Danio rerio ngly1, Peptide-N(4)-(N-acetyl-beta-glucosaminyl)asparagine amidase [Q503I8]

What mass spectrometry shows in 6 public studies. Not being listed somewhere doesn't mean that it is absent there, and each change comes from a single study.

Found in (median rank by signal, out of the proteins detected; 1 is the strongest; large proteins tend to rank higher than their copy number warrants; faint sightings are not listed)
retina — #750 of 1300 (1 study)
sperm — #1900 of 4700 (1 study)
PAC2 cells — #2800 of 6400 (1 study)
atrium — #2800 of 5300 (1 study)
ventricle — #3000 of 5000 (1 study)
larval trunk — #3200 of 5700 (1 study)
embryo — #4200 of 7700 (1 study)